== VHA-B1 (V-type proton ATPase subunit B1) in Arabidopsis thaliana [P11574] ==

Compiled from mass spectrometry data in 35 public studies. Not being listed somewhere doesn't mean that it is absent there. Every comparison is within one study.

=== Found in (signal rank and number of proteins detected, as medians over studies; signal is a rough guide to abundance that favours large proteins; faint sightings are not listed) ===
root: rank 53 of 4800 (5 studies, 29 to 1300)
seedling: rank 180 of 5200 (8 studies, middle half 110 to 350)
leaf: rank 140 of 2000 (10 studies, middle half 88 to 230)
whole plant: rank 330 of 4900 (3 studies, 200 to 6700)
seed: rank 300 of 1400 (1 study)
embryo: rank 420 of 1900 (1 study)
shoot: rank 830 of 4800 (4 studies, 53 to 3000)

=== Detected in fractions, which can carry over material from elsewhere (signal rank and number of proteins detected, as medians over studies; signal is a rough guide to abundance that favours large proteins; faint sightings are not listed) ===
leaf, membranes: rank 5 of 2600 (1 study)
hypocotyl, membranes: rank 7 of 910 (1 study)
leaf, Golgi apparatus: rank 10 of 730 (1 study)
root, plasma membrane: rank 50 of 4800 (1 study)
inflorescence, nuclei-enriched extract: rank 75 of 3200 (1 study)
leaf, ammonium sulfate fraction: rank 170 of 1300 (1 study)
cultured cells, clathrin-coated vesicles: rank 610 of 3400 (1 study)

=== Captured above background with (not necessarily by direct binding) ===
streptavidin pull-downs of biotinylated proteins from leaves of Arabidopsis thaliana plants; Tic22-TurboID vs no TurboID, Col-0, high light: quantified only in Tic22-TID Col-0 HL (n=3)